Mad1l1 (Mitotic spindle assembly checkpoint protein MAD1) in Mus musculus

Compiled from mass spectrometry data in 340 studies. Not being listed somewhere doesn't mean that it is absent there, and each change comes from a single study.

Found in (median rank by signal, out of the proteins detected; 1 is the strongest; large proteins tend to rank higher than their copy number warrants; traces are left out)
MH22a cells [no. 450 of 6300 (1 study)]
naive CD4+ T cells [no. 440 of 4200 (2 studies, 420 to 450)]
activated CD4+ T cells [no. 520 of 4600 (2 studies, 420 to 620)]
Hepa 1-6 cells [no. 720 of 7800 (1 study)]
blood myeloid cells [no. 1000 of 6000 (1 study)]
induced regulatory T cells [no. 820 of 3800 (1 study)]
lymph node T cells [no. 1200 of 7000 (1 study)]
spinal cord neural stem cells [no. 1100 of 5400 (1 study)]
forebrain excitatory neurons [no. 1000 of 4700 (1 study)]
Th17 cells [no. 1200 of 6000 (1 study)]
Th2 cells [no. 1300 of 7200 (2 studies, 1200 to 1500)]
blood progenitor cells [no. 1500 of 8300 (1 study)]
posterior presomitic mesoderm [no. 1500 of 7400 (1 study)]
T cells [no. 1300 of 6100 (3 studies, 900 to 3300)]
ML-1 cells [no. 1400 of 7000 (1 study)]
B16-F10 cells [no. 1500 of 7400 (1 study)]
NSC-34 cells [no. 1400 of 6300 (1 study)]
somites [no. 1600 of 7500 (1 study)]
N9 microglia [no. 1400 of 6300 (1 study)]
mIMCD-3 cells [no. 1300 of 5100 (2 studies, 1200 to 1400)]
anterior presomitic mesoderm [no. 1600 of 7500 (1 study)]
kidney medullary cells [no. 1200 of 4200 (1 study)]
E0771 cells [no. 1500 of 6000 (1 study)]
activated splenocytes [no. 1400 of 5000 (1 study)]
fibroblasts [no. 1600 of 6400 (2 studies)]
CGR8 cells [no. 1600 of 6000 (1 study)]
mammary tumor cells [no. 1100 of 2700 (1 study)]
embryo [no. 1600 of 5700 (1 study)]
colon epithelium (Mus musculus with Citrobacter rodentium) [no. 1700 of 6300 (1 study)]
embryo head [no. 1900 of 7400 (1 study)]
cortical astrocytes [no. 1800 of 6500 (1 study)]
MutuDC cells [no. 1800 of 6400 (1 study)]
head [no. 1700 of 5800 (1 study)]
spermatogonia [no. 1700 of 5900 (2 studies, 1100 to 2300)]
retinal progenitor cells [no. 1600 of 4700 (1 study)]
glomeruli [no. 2200 of 9700 (1 study)]
spleen B cells [no. 1800 of 5900 (2 studies, 1700 to 1900)]
Neuro-2a cells [no. 2000 of 6900 (3 studies, 2000 to 2500)]
pluripotent stem cells [no. 2000 of 7000 (1 study)]
CD8+ T cells [no. 2000 of 6600 (13 studies, middle half 1700 to 2600)]
CD4+ T cells [no. 2100 of 7100 (7 studies, 720 to 2900)]
B cells [no. 2000 of 6000 (3 studies, 1800 to 2000)]
lung fibroblasts [no. 2200 of 7100 (1 study)]
hepatoma cells [no. 2400 of 8600 (1 study)]
pancreatic epithelial cells [no. 1900 of 5400 (1 study)]
intestinal organoids [no. 1900 of 5300 (2 studies, 1500 to 2300)]
naive CD8+ T cells [no. 1900 of 4700 (2 studies, 1600 to 2100)]
primary neurons [no. 2600 of 9200 (1 study)]
embryonic stem cells [no. 2000 of 5000 (23 studies, middle half 1700 to 2100)]
blastocyst [no. 1900 of 4400 (3 studies, 1400 to 2400)]
colon epithelial cells [no. 2100 of 5800 (4 studies, 1800 to 2700)]
intestinal crypts [no. 1700 of 3800 (2 studies, 1600 to 1900)]
gastruloids [no. 2000 of 5000 (1 study)]
neocortex [no. 2100 of 5100 (1 study)]
embryonic fibroblasts [no. 2300 of 6400 (18 studies, middle half 1800 to 2900)]
cytotoxic T cells [no. 2400 of 6600 (5 studies, 2000 to 2600)]
preCFU-E bone marrow progenitors [no. 2000 of 4400 (1 study)]
hepatocytes [no. 2500 of 7100 (2 studies, 1900 to 3000)]
forebrain [no. 2600 of 7600 (1 study)]
AML cells [no. 2200 of 5600 (1 study)]
cecal submucosal edema [no. 1300 of 2100 (1 study)]
microglia [no. 2300 of 6000 (8 studies, middle half 2100 to 2900)]
J774A.1 cells [no. 2300 of 5900 (1 study)]
activated B cells [no. 2700 of 7800 (2 studies, 2400 to 3000)]
neural stem cells [no. 1900 of 4000 (3 studies, 1800 to 2200)]
podocytes [no. 2300 of 5500 (2 studies, 2100 to 2400)]
hematopoietic progenitor cells [no. 2500 of 6600 (1 study)]
γδT17 cells [no. 2400 of 6100 (1 study)]
preMegE bone marrow progenitors [no. 2000 of 4200 (1 study)]
thymus [no. 2800 of 7900 (2 studies, 2700 to 2800)]
MEF cells [no. 2200 of 5100 (1 study)]
C2C12 cells [no. 2500 of 6100 (2 studies, 2200 to 2700)]
morula [no. 2100 of 4300 (2 studies, 1700 to 2500)]
T-cell blasts [no. 2000 of 4100 (1 study)]
cortical neurons (Mus musculus with West Nile virus) [no. 2200 of 4800 (1 study)]
LLC cells [no. 2400 of 5500 (1 study)]
BMA3.1A7 cells [no. 2400 of 5500 (1 study)]
IMG microglial cells [no. 2900 of 7700 (2 studies, 2600 to 3100)]
spermatocytes [no. 2700 of 7000 (1 study)]
blood basophils [no. 2000 of 3700 (1 study)]
primary myoblasts [no. 2300 of 5000 (2 studies, 2000 to 2600)]
Pfa1 cells [no. 2100 of 4100 (1 study)]
bone marrow-derived macrophages [no. 2600 of 6300 (5 studies, 1400 to 5000)]
Ba/F3 cells [no. 2400 of 5300 (2 studies, 2100 to 2800)]
inhibitory forebrain neurons [no. 2000 of 3800 (1 study)]
ovary [no. 2800 of 6900 (2 studies, 2300 to 3200)]
heart left ventricle [no. 2400 of 5100 (1 study)]
fetal liver HSPCs [no. 2100 of 3800 (1 study)]
bone marrow pro/pre-B cells [no. 2200 of 4200 (1 study)]
spleen T cells [no. 2000 of 3300 (1 study)]
glomerular endothelial cells [no. 2200 of 4000 (1 study)]
spinal cord [no. 2500 of 5300 (2 studies, 1800 to 3300)]
immortalized bone marrow-derived macrophages [no. 2500 of 5100 (3 studies, 2300 to 2700)]
midbrain [no. 2500 of 5100 (1 study)]
Paneth cells (Mus musculus with Salmonella enterica) [no. 2400 of 4600 (1 study)]
CLU177 cells [no. 2300 of 4100 (1 study)]
lung neutrophils [no. 2300 of 4200 (1 study)]
pancreatic cancer organoids [no. 2500 of 5100 (1 study)]
splenic red pulp macrophages [no. 2800 of 6400 (1 study)]
hippocampus [no. 2800 of 6000 (7 studies, 1900 to 5300)]
lung adenocarcinoma cells [no. 2700 of 5500 (1 study)]
cortical neurons [no. 2800 of 6000 (5 studies, 2300 to 4800)]
NIH-3T3 cells [no. 2900 of 6200 (4 studies, 1600 to 3200)]
neural retina [no. 2900 of 6200 (2 studies)]
round spermatids [no. 3100 of 7000 (1 study)]
mast cells [no. 3000 of 6600 (1 study)]
natural killer cells [no. 2500 of 4600 (2 studies, 2100 to 2900)]
Paneth cells [no. 2500 of 4600 (1 study)]
cortical GFP-negative cells [no. 2500 of 4700 (1 study)]
peritoneal exudate cells [no. 2600 of 4700 (1 study)]
retina [no. 3000 of 6100 (5 studies, 2300 to 3500)]
skeletal muscle [no. 3000 of 6100 (2 studies, 2100 to 3900)]
striatum [no. 3200 of 7000 (2 studies, 2600 to 3800)]
mesangial cells [no. 2300 of 3500 (1 study)]
muscle stem cells [no. 2900 of 5900 (2 studies, 2400 to 3500)]
BV-2 cells [no. 3000 of 6200 (3 studies, 2500 to 3800)]
LM3 cells [no. 2900 of 5800 (1 study)]
embryonic cerebral cortex [no. 3000 of 6200 (2 studies, 3000 to 3100)]
RAW264.7 cells [no. 2800 of 5300 (3 studies, 2700 to 3600)]
bone marrow [no. 3400 of 7600 (2 studies, 3300 to 3400)]
skin fibroblasts [no. 2900 of 5400 (1 study)]
spinal cord macrophages [no. 3600 of 8400 (1 study)]
Y1 cells [no. 2300 of 3400 (1 study)]
astrocytes [no. 3200 of 6800 (2 studies, 1800 to 4700)]
thalamus [no. 3700 of 8800 (1 study)]
GT1-7 cells [no. 2400 of 3700 (1 study)]
mini-oocytes [no. 3100 of 6000 (1 study)]
spleen [no. 3500 of 7500 (9 studies, middle half 2500 to 4300)]
preosteoclasts [no. 3000 of 5600 (1 study)]
bone marrow neutrophils [no. 2600 of 4200 (1 study)]
dorsal root ganglion [no. 3800 of 8800 (2 studies, 3400 to 4200)]
heart [no. 3100 of 5700 (4 studies, 1900 to 4500)]
jejunum [no. 3600 of 7600 (2 studies, 3400 to 3700)]
kidney tubules [no. 3200 of 6100 (2 studies, 2700 to 3700)]
intestinal epithelial cells [no. 3500 of 7300 (1 study)]
gastric epithelial cells [no. 2700 of 4400 (1 study)]
kidney glomerulus [no. 3900 of 8800 (1 study)]
small cell lung cancer cells [no. 3200 of 5700 (1 study)]
macrophages [no. 3100 of 5500 (2 studies, 2500 to 3700)]
marginal zone B cells [no. 2900 of 4900 (1 study)]
splenic marginal zone B cells [no. 2900 of 4900 (1 study)]
colon [no. 3800 of 8200 (4 studies, 2200 to 5000)]
peritoneal mast cells [no. 2900 of 4700 (1 study)]
femur [no. 3300 of 6200 (1 study)]
bEnd.3 cells [no. 3200 of 5600 (1 study)]
glomerulus [no. 3400 of 6300 (3 studies, 3200 to 3400)]
liver sinusoidal endothelial cells [no. 3400 of 6500 (1 study)]
peritoneal macrophages [no. 3500 of 6800 (1 study)]
pancreatic islets [no. 3900 of 8500 (2 studies, 3700 to 4200)]
diaphragm [no. 3400 of 6100 (1 study)]
brain [no. 3700 of 7500 (11 studies, middle half 3600 to 4700)]
lung tumor [no. 3100 of 5000 (2 studies, 2300 to 3800)]
bone marrow monocytes [no. 2800 of 4100 (1 study)]
right ventricle [no. 3100 of 5100 (1 study)]
pelvis [no. 3400 of 6100 (1 study)]
liver [no. 3400 of 6000 (25 studies, middle half 2500 to 4600)]
liver endothelial cells [no. 2800 of 4100 (1 study)]
testis [no. 3800 of 7200 (3 studies, 3100 to 4500)]
MIN6 cells [no. 4100 of 8300 (1 study)]
immortalized macrophages [no. 3200 of 4900 (1 study)]
large intestine [no. 3900 of 7300 (1 study)]
iKras PDAC cells [no. 3300 of 5100 (1 study)]
left atrium [no. 3400 of 5500 (1 study)]
small intestine epithelium [no. 3200 of 4900 (1 study)]
left ventricle [no. 3200 of 4900 (1 study)]
visceral adipose tissue [no. 3700 of 6300 (2 studies, 2000 to 5400)]
pancreatic cancer cells [no. 3900 of 7100 (1 study)]
right atrium [no. 3400 of 5500 (2 studies, 3300 to 3500)]
forearm bone [no. 3700 of 6400 (1 study)]
Hoxb8 progenitor cells [no. 3300 of 4800 (1 study)]
cardiac outflow tract [no. 3800 of 6200 (1 study)]
thoracic aorta [no. 4200 of 7900 (1 study)]
stomach [no. 4200 of 7700 (3 studies, 3400 to 4300)]
cerebral cortex [no. 3900 of 6600 (3 studies, 3100 to 4600)]
lung [no. 3900 of 6500 (10 studies, middle half 3000 to 4000)]
cerebellum [no. 3700 of 6000 (5 studies, 1200 to 4000)]
kidney [no. 3800 of 6300 (12 studies, middle half 3400 to 4200)]
tenocytes [no. 3800 of 6200 (1 study)]
brain endothelial cells [no. 4000 of 6400 (2 studies, 3300 to 4700)]
paw skin [no. 4200 of 6900 (2 studies, 3900 to 4500)]
subcutaneous adipose tissue [no. 4000 of 6200 (2 studies, 2600 to 5400)]
gonadal adipose tissue [no. 4100 of 6400 (1 study)]
adipose tissue [no. 4100 of 6500 (1 study)]
pancreas [no. 4600 of 7400 (2 studies, 4500 to 4700)]
small intestine [no. 4500 of 6900 (1 study)]
cultured microglia [no. 4600 of 7000 (1 study)]
spinal cord stem cell cultures [no. 5000 of 7700 (1 study)]
brown adipose tissue [no. 5500 of 7900 (1 study)]
intestine [no. 5500 of 8000 (1 study)]

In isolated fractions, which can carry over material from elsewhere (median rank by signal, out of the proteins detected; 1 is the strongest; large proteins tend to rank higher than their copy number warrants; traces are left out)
liver, nucleus [no. 210 of 2800 (1 study)]
brain, nucleus [no. 230 of 3100 (1 study)]
pluripotent stem cells, chromatin [no. 390 of 5600 (1 study)]
C2C12 cells, nucleus [no. 440 of 5800 (1 study)]
embryonic stem cells, chromatin [no. 380 of 3500 (5 studies, 120 to 750)]
liver, pericentric heterochromatin [no. 350 of 2100 (1 study)]
brain, pericentric heterochromatin [no. 410 of 2800 (1 study)]
early differentiated embryonic stem cells, chromatin [no. 520 of 4200 (1 study)]
epiblast stem cells, chromatin [no. 530 of 4000 (1 study)]
embryonic stem cells, nucleus [no. 640 of 4900 (2 studies, 300 to 990)]
embryonic stem cells, nuclear extract [no. 570 of 3200 (2 studies, 430 to 710)]
heart left ventricle, soluble fraction [no. 1500 of 5500 (1 study)]
bone marrow, cytoplasm [no. 2400 of 8000 (1 study)]

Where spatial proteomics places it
nucleus, including nuclear pore complex [cortical neurons]
nucleus [liver]

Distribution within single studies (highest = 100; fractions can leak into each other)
blastocyst 100, morula 54, 8-cell embryo 48, MII oocytes 32, down to 4-cell embryo 23
microglia 100, BV-2 cells 29, cultured microglia 14
dorsal root ganglion 100, paw skin 54, sciatic nerve 38, dorsal spinal cord 35
fractions of neural stem cells: nucleus 100, whole 50, cytosol 26

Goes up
8-cell embryo vs 4-cell embryo — mouse oocytes and preimplantation embryos — 2.1-fold (n=3)
blastocyst vs full-grown oocyte — blastocysts from C57BL/6J female x PWK/PhJ male mice, cultured in vitro from 8-cell embryos vs full-grown oocytes of C57BL/6J female mice — quantified only in Blastocyst (n=2)
CYLD-deficient vs wild-type, day 3 of reprogramming — mouse embryonic fibroblasts and early iPSC colonies during reprogramming with Yamanaka factors — 1.6-fold (n=3)
CYLD-deficient vs wild-type, day 4 of reprogramming — mouse embryonic fibroblasts and early iPSC colonies during reprogramming with Yamanaka factors — 1.8-fold (n=3)
RDEB vs wild type, 3-4 weeks old — forepaws of mice — quantified only in RDEB 4 wk (n=3)
Lrrc58 siRNA A vs scramble siRNA — primary hepatocytes isolated from mouse liver, cultured — 1.6-fold (n=5)
4F mini-oocytes (day 21) vs in vivo fully grown oocytes — oocyte-like cells (mini-oocytes) induced in culture from mouse embryonic stem cells vs fully grown oocytes collected from ovaries of mice — 1.6-fold (n=3)
8F mini-oocytes (day 21) vs in vivo fully grown oocytes — oocyte-like cells (mini-oocytes) induced in culture from mouse embryonic stem cells vs fully grown oocytes collected from ovaries of mice — 1.9-fold (n=3)
IL-4 (48 h) vs untreated — mouse RAW264.7 macrophage cell line — 2-fold (n=3, technical repeats)
zygotene vs leptotene spermatocytes — sorted male germ cells from mouse testis — 1.8-fold (n=3)

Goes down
differentiated enterocyte-like state (Wnt inhibition with IWP-2) vs crypt-like state (Wnt stimulation with CHIR99021) — mini-gut organoids grown from mouse Lgr5+ intestinal stem cells in Matrigel — 1.6-fold (n=3)
differentiated (Wnt inhibition, IWP-2) vs crypt-like (Wnt stimulation, CHIR99021) — mini-gut organoids grown in Matrigel from mouse Lgr5+ intestinal stem cells — 1.6-fold (n=3)
4 weeks vs 1 week of age — kidney of C57BL/6J mice — 1.6-fold (n=10)
Neisseria OMVs (50 µg/mL, 24 h) vs PBS — mouse macrophages in culture — 1.6-fold (n=3)
IgE and IL-4 vs untreated — cultured primary mouse mast cells — 2-fold (n=4)

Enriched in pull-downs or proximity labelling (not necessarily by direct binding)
EdU pulse-chase (2 h) vs DMSO control with 2 h chase — streptavidin pull-downs of EdU-labelled DNA-bound proteins from murine polyomavirus-infected C57 mouse embryonic fibroblasts — 11-fold (n=5)
FLAG-Eif4a2 PTC pull-down vs empty FLAG vector — anti-FLAG pull-downs from Eif4a2-knockout mouse embryonic stem cells — quantified only in Eif4a2 PTC (n=3)
TRF2 ChIP vs IgG ChIP — ChIP pull-downs of crosslinked chromatin from mouse R1E embryonic stem cells — 17-fold (n=4)
anti-TPR IP vs control rabbit serum IP — immunoprecipitates from wild-type E16.5 foetal testes of mice — quantified only in TPR IP (n=3)

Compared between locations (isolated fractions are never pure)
dorsal spinal cord vs dorsal root ganglia — Mus musculus — 2.7-fold lower (n=6)
lung vs liver, ZT7 — Mus musculus nuclear extract — 2.5-fold lower (n=3)
nucleus vs whole cell input — mouse neural stem cells — 2-fold higher (n=4)
nucleus vs cytosol — mouse neural stem cells — 3.8-fold higher (n=4)
exosomes vs parental cell lysate — Mus musculus T-cell blasts — 1.9-fold higher (n=3)
exosomes vs parental cell lysate — Mus musculus T-cell blasts — 1.9-fold lower (n=3)